== Streptomyces coelicolor Transcriptional regulator (SCO0582) ==

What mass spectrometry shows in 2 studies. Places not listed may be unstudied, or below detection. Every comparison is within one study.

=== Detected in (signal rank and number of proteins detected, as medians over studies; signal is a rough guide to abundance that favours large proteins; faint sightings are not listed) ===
* cultured cells: no. 750 of 2000 (2 studies, 160 to 1300)

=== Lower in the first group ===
* strain 9H1A vs wild type [Streptomyces coelicolor colonies grown on SFM agar]: quantified only in Wild type (n=3)
* strain 9H1B vs wild type [Streptomyces coelicolor colonies grown on SFM agar]: 1.6-fold (n=3)